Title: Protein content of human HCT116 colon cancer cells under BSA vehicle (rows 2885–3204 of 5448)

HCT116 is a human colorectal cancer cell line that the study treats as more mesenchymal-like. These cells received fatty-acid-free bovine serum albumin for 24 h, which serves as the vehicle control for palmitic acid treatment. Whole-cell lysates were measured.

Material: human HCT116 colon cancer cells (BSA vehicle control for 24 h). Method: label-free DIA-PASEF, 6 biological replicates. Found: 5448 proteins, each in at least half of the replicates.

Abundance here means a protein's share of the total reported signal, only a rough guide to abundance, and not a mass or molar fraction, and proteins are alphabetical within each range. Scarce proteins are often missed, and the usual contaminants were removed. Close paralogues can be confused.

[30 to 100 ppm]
AAGAB, Alpha- and gamma-adaptin-binding protein p34
ABHD6, Monoacylglycerol lipase ABHD6
ACSL4, Long-chain-fatty-acid--CoA ligase 4
ADD1, Alpha-adducin
AHR, Aryl hydrocarbon receptor
AKAP8L, A-kinase anchor protein 8-like
AMFR, E3 ubiquitin-protein ligase AMFR
ANAPC5, Anaphase-promoting complex subunit 5
ANKRD52, Serine/threonine-protein phosphatase 6 regulatory ankyrin repeat subunit C
ARL6IP4, ADP-ribosylation factor-like protein 6-interacting protein 4
ARMT1, Damage-control phosphatase ARMT1
ASPSCR1, Tether containing UBX domain for GLUT4
ATE1, Arginyl-tRNA--protein transferase 1
ATL2, Atlastin-2
ATP13A1, Endoplasmic reticulum transmembrane helix translocase
ATPAF1, ATP synthase mitochondrial F1 complex assembly factor 1
ATRX, Transcriptional regulator ATRX
ATXN2, Ataxin-2
BAZ1A, Bromodomain adjacent to zinc finger domain protein 1A
BBX, HMG box transcription factor BBX
BCAS2, Pre-mRNA-splicing factor SPF27
BIRC6, Dual E2 ubiquitin-conjugating enzyme/E3 ubiquitin-protein ligase BIRC6
BMP2K, BMP-2-inducible protein kinase
BRD4, Bromodomain-containing protein 4
BUB1B, Mitotic checkpoint serine/threonine-protein kinase BUB1 beta
C1GALT1, Glycoprotein-N-acetylgalactosamine 3-beta-galactosyltransferase 1
CALB2, Calretinin
CAMSAP1, Calmodulin-regulated spectrin-associated protein 1
CASP7, Caspase-7
CBL, E3 ubiquitin-protein ligase CBL
CC2D1A, Coiled-coil and C2 domain-containing protein 1A
CCDC137, Coiled-coil domain-containing protein 137
CCDC51, Mitochondrial potassium channel
CDC40, Pre-mRNA-processing factor 17
CHM, Rab proteins geranylgeranyltransferase component A 1
CHMP4A, Charged multivesicular body protein 4a
CHMP5, Charged multivesicular body protein 5
CHUK, Inhibitor of nuclear factor kappa-B kinase subunit alpha
CLASP1, CLIP-associating protein 1
CLP1, Polyribonucleotide 5'-hydroxyl-kinase Clp1
CNOT10, CCR4-NOT transcription complex subunit 10
COA3, Cytochrome c oxidase assembly factor 3 homolog, mitochondrial
COA7, Cytochrome c oxidase assembly factor 7
COG7, Conserved oligomeric Golgi complex subunit 7
COQ6, Ubiquinone biosynthesis monooxygenase COQ6, mitochondrial
CORO1A, Coronin-1A
COX20, Cytochrome c oxidase assembly protein COX20, mitochondrial
COX6A1, Cytochrome c oxidase subunit 6A1, mitochondrial
CPT2, Carnitine O-palmitoyltransferase 2, mitochondrial
CRELD2, Protein disulfide isomerase CRELD2
CRK, Adapter molecule crk
CRLF3, Cytokine receptor-like factor 3
CRTAP, Cartilage-associated protein
CSTB, Cystatin-B
CTPS2, CTP synthase 2
CTU1, Cytoplasmic tRNA 2-thiolation protein 1
CUL5, Cullin-5
CWC27, Spliceosome-associated protein CWC27 homolog
CXADR, Coxsackievirus and adenovirus receptor
CYB5A, Cytochrome b5
DCAF8, DDB1- and CUL4-associated factor 8
DCP1A, mRNA-decapping enzyme 1A
DCP1B, mRNA-decapping enzyme 1B
DDAH1, N(G),N(G)-dimethylarginine dimethylaminohydrolase 1
DDX11, ATP-dependent DNA helicase DDX11
DDX50, ATP-dependent RNA helicase DDX50
DEF6, Differentially expressed in FDCP 6 homolog
DENND4C, DENN domain-containing protein 4C
DHX37, Probable ATP-dependent RNA helicase DHX37
DHX38, Pre-mRNA-splicing factor ATP-dependent RNA helicase PRP16
DHX57, Putative ATP-dependent RNA helicase DHX57
DLGAP5, Disks large-associated protein 5
DNAJA4, DnaJ homolog subfamily A member 4
DNAJB6, DnaJ homolog subfamily B member 6
DNAJC10, DnaJ homolog subfamily C member 10
DNAJC16, DnaJ homolog subfamily C member 16
DPH5, Diphthine methyl ester synthase
DPP7, Dipeptidyl peptidase 2
DPY19L1, Protein C-mannosyl-transferase DPY19L1
DUSP3, Dual specificity protein phosphatase 3
DUT, Deoxyuridine 5'-triphosphate nucleotidohydrolase, mitochondrial
ELMO3, Engulfment and cell motility protein 3
ELP2, Elongator complex protein 2
ENO2, Gamma-enolase
EPDR1, Mammalian ependymin-related protein 1
EXOC2, Exocyst complex component 2
EXOC4, Exocyst complex component 4
EXOSC1, Exosome complex component CSL4
FADD, FAS-associated death domain protein
FAHD1, Oxaloacetate tautomerase FAHD1, mitochondrial
FAM241B, Protein FAM241B
FERMT2, Fermitin family homolog 2
FN3KRP, Ketosamine-3-kinase
FNTB, Protein farnesyltransferase subunit beta
FUCA2, Plasma alpha-L-fucosidase
GABARAPL2, Gamma-aminobutyric acid receptor-associated protein-like 2
GAN, Gigaxonin
GBA1, Lysosomal acid glucosylceramidase
GDAP1, Ganglioside-induced differentiation-associated protein 1
GID8, Glucose-induced degradation protein 8 homolog
GNE, Bifunctional UDP-N-acetylglucosamine 2-epimerase/N-acetylmannosamine kinase
GNPDA2, Glucosamine-6-phosphate deaminase 2
GOPC, Golgi-associated PDZ and coiled-coil motif-containing protein
GOSR1, Golgi SNAP receptor complex member 1
GPAA1, GPI-anchor transamidase component GPAA1
GPAT3, Glycerol-3-phosphate acyltransferase 3
GPC1, Glypican-1
GPD1L, Glycerol-3-phosphate dehydrogenase 1-like protein
GPKOW, G-patch domain and KOW motifs-containing protein
GSK3B, Glycogen synthase kinase-3 beta
GTF2E2, Transcription initiation factor IIE subunit beta
GTF2H2/GTF2H2C, General transcription factor IIH subunit 2
GTF3C5, General transcription factor 3C polypeptide 5
HAGH, Hydroxyacylglutathione hydrolase, mitochondrial
HIBADH, 3-hydroxyisobutyrate dehydrogenase, mitochondrial
HMCES, Abasic site processing protein HMCES
HNRNPLL, Heterogeneous nuclear ribonucleoprotein L-like
HOOK1, Protein Hook homolog 1
HS1BP3, HCLS1-binding protein 3
HSDL2, Hydroxysteroid dehydrogenase-like protein 2
HYPK, Huntingtin-interacting protein K
ICMT, Protein-S-isoprenylcysteine O-methyltransferase
INTS12, Integrator complex subunit 12
INTS3, Integrator complex subunit 3
INTS7, Integrator complex subunit 7
IP6K1, Inositol hexakisphosphate kinase 1
IRGQ, Immunity-related GTPase family Q protein
ITCH, E3 ubiquitin-protein ligase Itchy homolog
ITGA5, Integrin alpha-5
ITGB5, Integrin beta-5
JPT2, Jupiter microtubule associated homolog 2
KDELR1, ER lumen protein-retaining receptor 1
KDM3B, Lysine-specific demethylase 3B
KIF13B, Kinesin-like protein KIF13B
KIF22, Kinesin-like protein KIF22
KIN, DNA/RNA-binding protein KIN17
KRI1, Protein KRI1 homolog
KRT7, Keratin, type II cytoskeletal 7
KYAT3, Kynurenine--oxoglutarate transaminase 3
LARS2, Leucine--tRNA ligase, mitochondrial
LCLAT1, Lysocardiolipin acyltransferase 1
LPCAT4, Lysophospholipid acyltransferase LPCAT4
LRRC57, Leucine-rich repeat-containing protein 57
LRWD1, Leucine-rich repeat and WD repeat-containing protein 1
LSM1, U6 snRNA-associated Sm-like protein LSm1
MAGI1, Membrane-associated guanylate kinase, WW and PDZ domain-containing protein 1
MAN2A1, Alpha-mannosidase 2
MARCKS, Myristoylated alanine-rich C-kinase substrate
MBD3, Methyl-CpG-binding domain protein 3
MCAT, Malonyl-CoA-acyl carrier protein transacylase, mitochondrial
MCCC2, Methylcrotonoyl-CoA carboxylase beta chain, mitochondrial
MCU, Calcium uniporter protein, mitochondrial
MDC1, Mediator of DNA damage checkpoint protein 1
MED14, Mediator of RNA polymerase II transcription subunit 14
MED27, Mediator of RNA polymerase II transcription subunit 27
METTL16, RNA N(6)-adenosine-methyltransferase METTL16
MFN2, Mitofusin-2
MIA3, Transport and Golgi organization protein 1 homolog
MIEF1, Mitochondrial ribosome and complex I assembly factor AltMIEF1
MKRN2, E3 ubiquitin-protein ligase makorin-2
MMAB, Corrinoid adenosyltransferase MMAB
MPG, DNA-3-methyladenine glycosylase
MPZL1, Myelin protein zero-like protein 1
MRPL35, Large ribosomal subunit protein bL35m
MRPL55, Large ribosomal subunit protein mL55
MRPS21, Small ribosomal subunit protein bS21m
MRPS25, Small ribosomal subunit protein mS25
MT-ND4, NADH-ubiquinone oxidoreductase chain 4
MT-ND5, NADH-ubiquinone oxidoreductase chain 5
MYCBP, c-Myc-binding protein
MYO1E, Unconventional myosin-Ie
NAF1, H/ACA ribonucleoprotein complex non-core subunit NAF1
NCAPH2, Condensin-2 complex subunit H2
NDUFB6, NADH dehydrogenase [ubiquinone] 1 beta subcomplex subunit 6
NENF, Neudesin
NFKB1, Nuclear factor NF-kappa-B p105 subunit
NOL6, Nucleolar protein 6
NOL8, Nucleolar protein 8
NPTN, Neuroplastin
NR2F6, Nuclear receptor subfamily 2 group F member 6
NRBP1, Nuclear receptor-binding protein
NUDT1, Oxidized purine nucleoside triphosphate hydrolase
NUDT19, Acyl-coenzyme A diphosphatase NUDT19
NUDT2, Bis(5'-nucleosyl)-tetraphosphatase [asymmetrical]
OCLN, Occludin
ODR4, Protein odr-4 homolog
ORC2, Origin recognition complex subunit 2
OSBPL11, Oxysterol-binding protein-related protein 11
OSGEP, tRNA N6-adenosine threonylcarbamoyltransferase
P4HA2, Prolyl 4-hydroxylase subunit alpha-2
PAAF1, Proteasomal ATPase-associated factor 1
PAK1IP1, p21-activated protein kinase-interacting protein 1
PCM1, Pericentriolar material 1 protein
PDCD2L, Programmed cell death protein 2-like
PDK3, [Pyruvate dehydrogenase (acetyl-transferring)] kinase isozyme 3, mitochondrial
PDS5B, Sister chromatid cohesion protein PDS5 homolog B
PELP1, Proline-, glutamic acid- and leucine-rich protein 1
PEX14, Peroxisomal membrane protein PEX14
PFKFB4, 6-phosphofructo-2-kinase/fructose-2,6-bisphosphatase 4
PIGS, GPI-anchor transamidase component PIGS
PIGU, GPI-anchor transamidase component PIGU
PLPP2, Phospholipid phosphatase 2
PLRG1, Pleiotropic regulator 1
PMVK, Phosphomevalonate kinase
POLD2, DNA polymerase delta subunit 2
POLR2D, DNA-directed RNA polymerase II subunit RPB4
PPIC, Peptidyl-prolyl cis-trans isomerase C
PPP4R1, Serine/threonine-protein phosphatase 4 regulatory subunit 1
PPWD1, Peptidylprolyl isomerase domain and WD repeat-containing protein 1
PREB, Guanine nucleotide-exchange factor SEC12
PRKAR2A, cAMP-dependent protein kinase type II-alpha regulatory subunit
PRPF38A, Pre-mRNA-splicing factor 38A
PSMG3, Proteasome assembly chaperone 3
PTDSS2, Phosphatidylserine synthase 2
PTGR1, Prostaglandin reductase 1
PTGR2, Prostaglandin reductase 2
PTPN2, Tyrosine-protein phosphatase non-receptor type 2
PVR, Poliovirus receptor
PYCR3, Pyrroline-5-carboxylate reductase 3
QRICH1, Transcriptional regulator QRICH1
QSOX2, Sulfhydryl oxidase 2
RAB11FIP1, Rab11 family-interacting protein 1
RAB22A, Ras-related protein Rab-22A
RAB9A, Ras-related protein Rab-9A
RABEPK, Rab9 effector protein with kelch motifs
RABL3, Rab-like protein 3
RAP2B, Ras-related protein Rap-2b
RBM5, RNA-binding protein 5
RCOR1, REST corepressor 1
REEP4, Receptor expression-enhancing protein 4
RFT1, Man(5)GlcNAc(2)-PP-dolichol translocation protein RFT1
RHOT1, Mitochondrial Rho GTPase 1
RIF1, Telomere-associated protein RIF1
RLIG1, RNA ligase 1
RMDN3, Regulator of microtubule dynamics protein 3
RMND1, Required for meiotic nuclear division protein 1 homolog
RNF181, E3 ubiquitin-protein ligase RNF181
RNF2, E3 ubiquitin-protein ligase RING2
RNGTT, mRNA-capping enzyme
RPP38, Ribonuclease P protein subunit p38
RPTOR, Regulatory-associated protein of mTOR
RRAGB, Ras-related GTP-binding protein B
RRAS, Ras-related protein R-Ras
RSL24D1, Probable ribosome biogenesis protein RLP24
RTF1, RNA polymerase-associated protein RTF1 homolog
S100A14, Protein S100-A14
SBNO1, Protein strawberry notch homolog 1
SCO2, Protein SCO2 homolog, mitochondrial
SCPEP1, Retinoid-inducible serine carboxypeptidase
SCYL2, SCY1-like protein 2
SEC24A, Protein transport protein Sec24A
SEC63, Translocation protein SEC63 homolog
SHROOM3, Protein Shroom3
SIRT3, NAD-dependent protein deacetylase sirtuin-3, mitochondrial
SLC25A12, Electrogenic aspartate/glutamate antiporter SLC25A12, mitochondrial
SMAP2, Stromal membrane-associated protein 2
SNIP1, Smad nuclear-interacting protein 1
SNX4, Sorting nexin-4
SRA1, Steroid receptor RNA activator 1
SRBD1, S1 RNA-binding domain-containing protein 1
SRXN1, Sulfiredoxin-1
SSH3, Protein phosphatase Slingshot homolog 3
ST14, Suppressor of tumorigenicity 14 protein
STAM, Signal transducing adapter molecule 1
STAMBP, STAM-binding protein
STAU2, Double-stranded RNA-binding protein Staufen homolog 2
STIM2, Stromal interaction molecule 2
STK3, Serine/threonine-protein kinase 3
STX5, Syntaxin-5
STX6, Syntaxin-6
STXBP1, Syntaxin-binding protein 1
STXBP3, Syntaxin-binding protein 3
SUGP2, SURP and G-patch domain-containing protein 2
SUN2, SUN domain-containing protein 2
SURF1, Surfeit locus protein 1
SURF6, Surfeit locus protein 6
TACC1, Transforming acidic coiled-coil-containing protein 1
TBC1D4, TBC1 domain family member 4
TBC1D5, TBC1 domain family member 5
TBK1, Serine/threonine-protein kinase TBK1
TERF2, Telomeric repeat-binding factor 2
TFB2M, Dimethyladenosine transferase 2, mitochondrial
THEM6, Protein THEM6
TMEM106B, Transmembrane protein 106B
TMEM35B, Transmembrane protein 35B
TMEM97, Sigma intracellular receptor 2
TMT1B, Thiol S-methyltransferase TMT1B
TMX3, Protein disulfide-isomerase TMX3
TOE1, Target of EGR1 protein 1
TOMM5, Mitochondrial import receptor subunit TOM5 homolog
TOP2B, DNA topoisomerase 2-beta
TOR1AIP2, Torsin-1A-interacting protein 2
TP53RK, EKC/KEOPS complex subunit TP53RK
TPP1, Tripeptidyl-peptidase 1
TRAPPC4, Trafficking protein particle complex subunit 4
TRAPPC5, Trafficking protein particle complex subunit 5
TRIM33, E3 ubiquitin-protein ligase TRIM33
TRUB1, Pseudouridylate synthase TRUB1
UBE2R2, Ubiquitin-conjugating enzyme E2 R2
UBR5, E3 ubiquitin-protein ligase UBR5
UBR7, Putative E3 ubiquitin-protein ligase UBR7
UQCC1, Ubiquinol-cytochrome c reductase complex assembly factor 1
UQCRB, Cytochrome b-c1 complex subunit 7
URGCP, Up-regulator of cell proliferation
USP24, Ubiquitin carboxyl-terminal hydrolase 24
USP8, Ubiquitin carboxyl-terminal hydrolase 8
UTP11, Probable U3 small nucleolar RNA-associated protein 11
UTP25, U3 small nucleolar RNA-associated protein 25 homolog
UTP3, Something about silencing protein 10
UXT, Protein UXT
VAV2, Guanine nucleotide exchange factor VAV2
VCPIP1, Deubiquitinating protein VCPIP1
VPS33A, Vacuolar protein sorting-associated protein 33A
WASL, Actin nucleation-promoting factor WASL
WDR26, WD repeat-containing protein 26
WDR41, WD repeat-containing protein 41
XAB2, Pre-mRNA-splicing factor SYF1
ZCCHC4, rRNA N(6)-adenosine-methyltransferase ZCCHC4
ZDHHC13, Palmitoyltransferase ZDHHC13
ZDHHC20, Palmitoyltransferase ZDHHC20